## Rattus norvegicus Fbh1 (DNA 3'-5' helicase) [F1M298]

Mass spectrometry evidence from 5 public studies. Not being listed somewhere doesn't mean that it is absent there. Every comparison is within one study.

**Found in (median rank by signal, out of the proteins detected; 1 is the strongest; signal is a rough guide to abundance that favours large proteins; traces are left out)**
kidney | no. 1400 of 7600 (2 studies, 1000 to 1700)
astrocytes | no. 2000 of 3700 (1 study)
INS-1E cells | no. 5000 of 10000 (1 study)
heart primordium | no. 4900 of 7200 (1 study)

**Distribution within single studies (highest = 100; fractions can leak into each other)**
fractions of INS-1E cells: cytoplasm 100, whole 50, nucleus 29, membranes 27

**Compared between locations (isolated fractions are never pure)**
Rattus norvegicus INS-1E cells; membrane fraction vs total lysate: 2.3-fold lower (n=3)
Rattus norvegicus INS-1E cells; nucleus vs total lysate: 1.8-fold lower (n=3)